Title: Homo sapiens AFTPH Aftiphilin (entries 1 to 154 of 308)

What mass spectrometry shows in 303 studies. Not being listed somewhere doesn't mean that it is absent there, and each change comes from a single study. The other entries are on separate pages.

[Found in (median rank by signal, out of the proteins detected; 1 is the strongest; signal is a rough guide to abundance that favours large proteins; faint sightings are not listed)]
* VL-17A cells: rank 1200 of 6100 (1 study)
* urothelial cells (Homo sapiens with BK polyomavirus): rank 1500 of 7500 (1 study)
* RC-K8 cells: rank 1500 of 7800 (1 study)
* urothelial cells: rank 1500 of 7500 (1 study)
* JJN-3 cells: rank 1600 of 8400 (1 study)
* NCI-H929 cells: rank 1700 of 8500 (1 study)
* mammary xenograft tumor (Homo sapiens with Mus musculus): rank 1700 of 8100 (1 study)
* renal proximal tubular epithelial cells: rank 1700 of 7500 (1 study)
* renal proximal tubular epithelial cells (Homo sapiens with BK polyomavirus): rank 1700 of 7500 (1 study)
* RCC4 cells: rank 1900 of 6300 (1 study)
* monocytes: rank 1600 of 3900 (1 study)
* colon: rank 2000 of 5800 (2 studies, 1600 to 2500)
* SK-BR-3 cells: rank 2100 of 5700 (2 studies, 1600 to 2600)
* bone marrow plasma cells: rank 1900 of 4400 (2 studies, 1600 to 2300)
* OCI-Ly1 cells: rank 2600 of 7900 (1 study)
* SK-MEL-28 cells: rank 3000 of 11000 (1 study)
* LS180 cells: rank 3100 of 11000 (1 study)
* 1321N1 cells: rank 3200 of 11000 (1 study)
* T2 cells: rank 2100 of 4700 (1 study)
* GP2d cells: rank 2500 of 6200 (1 study)
* prostate tumor orthograft (Homo sapiens with Mus musculus): rank 1800 of 3100 (1 study)
* MDA-MB-231-LM2 cells: rank 2400 of 5600 (1 study)
* motor cortex: rank 1800 of 3000 (1 study)
* HCCLM3 cells: rank 2500 of 5800 (1 study)
* LP-1 cells: rank 3000 of 8100 (1 study)
* KBM-7 cells: rank 2900 of 7500 (1 study)
* CD34+ hematopoietic stem/progenitor cells: rank 2900 of 7000 (1 study)
* organotypic epidermis: rank 2800 of 6700 (1 study)
* kidney tubulointerstitium: rank 2900 of 6800 (1 study)
* MCF7 and T47D cells: rank 3000 of 7400 (1 study)
* umbilical vein endothelial cells: rank 2800 of 6500 (1 study)
* SW620 cells: rank 3200 of 7900 (1 study)
* NCI-H1568 cells: rank 3100 of 7200 (1 study)
* AsPC-1 cells: rank 3000 of 6700 (1 study)
* BT-20 cells: rank 3300 of 8100 (1 study)
* Kasumi-1 cells: rank 2500 of 4500 (1 study)
* kidney: rank 3000 of 6400 (1 study)
* MM.1S cells: rank 2900 of 5900 (7 studies, 1400 to 4000)
* SNU-C5 cells (Homo sapiens with Escherichia coli): rank 3700 of 9100 (1 study)
* iPSC-derived retinal pigment epithelium: rank 3300 of 7600 (1 study)
* MFM223 and MDA-MB-231 cells: rank 3200 of 6900 (1 study)
* induced pluripotent stem cells: rank 3400 of 8000 (3 studies, 3000 to 6300)
* liver: rank 3100 of 6600 (4 studies, 250 to 5400)
* lymphoma cell lines: rank 3700 of 9100 (1 study)
* SNU-C5 cells: rank 3500 of 8000 (1 study)
* mature monocyte-derived dendritic cells (Homo sapiens with human herpesvirus 2): rank 2400 of 3800 (1 study)
* 22Rv1 cells: rank 3000 of 6000 (3 studies, 2200 to 3400)
* fibroblasts: rank 3300 of 7300 (1 study)
* luminal progenitor cells: rank 3000 of 5800 (1 study)
* fibroblasts (Homo sapiens with Murine respirovirus): rank 3400 of 7300 (1 study)
* fibroblasts (Homo sapiens with human cytomegalovirus): rank 3200 of 6600 (1 study)
* T47D cells: rank 3000 of 5600 (1 study)
* LS1034 cells: rank 3500 of 7900 (1 study)
* HaCaT cells (Homo sapiens with Human alphaherpesvirus 1): rank 3000 of 5800 (1 study)
* SCC13 cells: rank 2600 of 4400 (1 study)
* neutrophils: rank 2900 of 5000 (1 study)
* HPAC cells: rank 3200 of 6100 (1 study)
* Ramos cells: rank 3300 of 6600 (3 studies, 2800 to 3900)
* NALM-6 cells: rank 3700 of 8100 (1 study)
* induced neurons: rank 3600 of 8000 (2 studies, 1800 to 5400)
* cultured breast cell line: rank 3400 of 6900 (1 study)
* mesangial cells: rank 3400 of 6800 (1 study)
* TT cells: rank 3700 of 8100 (1 study)
* tumor: rank 3300 of 6200 (1 study)
* peripheral blood mononuclear cells: rank 3300 of 6300 (3 studies, 2700 to 4200)
* iPSC-derived macrophages: rank 3500 of 7200 (2 studies, 3000 to 4100)
* melanoma cells: rank 3600 of 7400 (1 study)
* HFFF2 cells (Homo sapiens with Human betaherpesvirus 5): rank 3500 of 6800 (1 study)
* exocrine pancreas: rank 3200 of 5800 (2 studies, 2300 to 4200)
* Panc 10.05 cells: rank 3100 of 5500 (1 study)
* K029A cells: rank 3500 of 6600 (1 study)
* kidney tubules: rank 3000 of 5000 (1 study)
* THP-1 macrophages (Homo sapiens with Vaccinia virus): rank 3600 of 7200 (1 study)
* HMy2.C1R cells: rank 3800 of 7700 (1 study)
* monocyte-derived mature dendritic cells (Homo sapiens with Human alphaherpesvirus 2): rank 2700 of 3900 (1 study)
* colorectal cancer organoids: rank 3400 of 6300 (2 studies, 3200 to 3700)
* MDA-MB-468 cells: rank 3600 of 6700 (3 studies, 2400 to 4600)
* dermal microvascular endothelial cells: rank 3600 of 6700 (2 studies, 2800 to 4300)
* VCaP cells: rank 3500 of 6300 (2 studies, 3100 to 3800)
* THP-1 cells: rank 3400 of 6100 (7 studies, 1800 to 4400)
* iPSC-derived microglia: rank 3500 of 6500 (1 study)
* SW1990 cells: rank 3700 of 7000 (1 study)
* HFFF-TERT fibroblasts (Homo sapiens with Human betaherpesvirus 5): rank 3700 of 7000 (2 studies, 3300 to 4100)
* T-ALL cells: rank 3800 of 7500 (1 study)
* BeWo b30 cells: rank 2800 of 4000 (1 study)
* MDA-MB-231 cells: rank 3700 of 7000 (8 studies, middle half 2300 to 5100)
* skin: rank 3100 of 4800 (1 study)
* SUM159PT cells: rank 3600 of 6400 (2 studies, 3000 to 4200)
* SD-1 cells: rank 3400 of 5700 (1 study)
* kidney tubular epithelial cells: rank 4300 of 9200 (1 study)
* iPSC-derived neural cells: rank 4100 of 8300 (1 study)
* HT-29 cells: rank 4300 of 9100 (3 studies, 2500 to 5900)
* A-498 cells: rank 3900 of 7400 (1 study)
* OPM-2 cells: rank 4100 of 8100 (1 study)
* THP-1 macrophages: rank 3400 of 5500 (3 studies, 3100 to 3500)
* dermal lymphatic endothelial cells: rank 3100 of 4600 (1 study)
* colorectal tumor: rank 4100 of 8000 (2 studies, 3900 to 4300)
* pancreatic islets: rank 3300 of 5200 (2 studies, 2300 to 4300)
* A375 cells: rank 3800 of 6800 (3 studies, 1800 to 4600)
* colon goblet cells: rank 3800 of 6800 (1 study)
* OVCAR-8 cells: rank 3800 of 6600 (1 study)
* COR-L24 cells: rank 4300 of 8500 (1 study)
* BLM cells: rank 4100 of 7700 (1 study)
* HFFF-TERT fibroblasts (Homo sapiens with human cytomegalovirus): rank 3600 of 5800 (1 study)
* skin organoid epidermis: rank 4000 of 7100 (1 study)
* AMO-1 cells: rank 3400 of 5300 (1 study)
* A431 cells: rank 4200 of 7900 (1 study)
* Caco-2 cells (Homo sapiens with Severe acute respiratory syndrome coronavirus 2): rank 3800 of 6300 (2 studies, 3100 to 4400)
* pancreatic tumor: rank 4300 of 8200 (2 studies, 3700 to 5000)
* esophagus: rank 3700 of 6000 (1 study)
* prefrontal cortex: rank 4400 of 8500 (1 study)
* K562 cells: rank 4100 of 7300 (7 studies, 1000 to 4900)
* bronchial epithelial cells (Homo sapiens with Severe acute respiratory syndrome-related coronavirus): rank 3500 of 5400 (1 study)
* HEK293T cells: rank 4100 of 7400 (8 studies, middle half 3700 to 5500)
* colon organoids: rank 4100 of 7500 (1 study)
* ML-2 cells: rank 3700 of 5800 (1 study)
* Calu-3 cells (Homo sapiens with Severe acute respiratory syndrome coronavirus 2): rank 4200 of 7400 (3 studies, 2600 to 4200)
* KM12 cells: rank 4000 of 6700 (1 study)
* NCI-H292 cells: rank 3700 of 6000 (1 study)
* Caco-2 cells: rank 3900 of 6300 (2 studies, 3400 to 4400)
* A549-ACE2 cells (Homo sapiens with Severe acute respiratory syndrome coronavirus 2): rank 3900 of 6300 (1 study)
* Calu-3 cells: rank 4300 of 7400 (2 studies, 4100 to 4400)
* Huh7 cells: rank 4700 of 9000 (4 studies, 4100 to 5100)
* U2OS cells: rank 4300 of 7600 (7 studies, 3400 to 6200)
* Mono-Mac-6 cells: rank 3800 of 6000 (1 study)
* HCT116 cells: rank 4300 of 7600 (10 studies, middle half 4100 to 4800)
* BT-474 cells: rank 3900 of 6100 (3 studies, 2100 to 5100)
* A549 cells: rank 4300 of 7400 (16 studies, middle half 3400 to 4600)
* HEK293 cells: rank 4200 of 7100 (8 studies, middle half 2800 to 5000)
* bronchial epithelial cells: rank 3700 of 5500 (1 study)
* U1 cells (Homo sapiens with Human immunodeficiency virus 1): rank 4000 of 6400 (1 study)
* Huh7 cells (Homo sapiens with MERS coronavirus): rank 4100 of 6900 (1 study)
* HUVEC-CS cells: rank 3900 of 5900 (1 study)
* A549-ACE2 cells: rank 4000 of 6300 (1 study)
* PLB-985 cells: rank 3900 of 5900 (1 study)
* RPMI-8226 cells: rank 4000 of 6200 (2 studies, 3200 to 4700)
* bronchial epithelial cells (Homo sapiens with Severe acute respiratory syndrome coronavirus 2): rank 3700 of 5400 (1 study)
* sperm: rank 4200 of 6800 (2 studies, 3300 to 5000)
* U-937 cells: rank 4100 of 6400 (3 studies, 3900 to 5000)
* heart left ventricle: rank 3800 of 5500 (1 study)
* cancer cell lines: rank 4200 of 6600 (1 study)
* prostate cancer cells: rank 5000 of 9600 (1 study)
* SW1463 cells: rank 4800 of 8600 (1 study)
* A549 cells (Homo sapiens with Simian adenovirus Y25 with Severe acute respiratory syndrome coronavirus 2): rank 4100 of 6400 (1 study)
* OCI-AML5 cells: rank 3900 of 5900 (1 study)
* HL-60 cells: rank 3900 of 5900 (1 study)
* MCF-7 cells: rank 4400 of 7400 (11 studies, middle half 3800 to 4700)
* LNCaP cells: rank 4800 of 8800 (1 study)
* low-grade serous ovarian carcinoma cell lines: rank 3800 of 5500 (1 study)
* induced hepatocytes: rank 3900 of 5900 (1 study)
* PC-3 cells: rank 4500 of 7500 (3 studies, 3300 to 5600)
* HaCaT cells: rank 4700 of 8400 (3 studies, 3000 to 5900)
* KG-1a cells: rank 4000 of 6000 (1 study)
* hESC-derived organoids: rank 4400 of 7200 (1 study)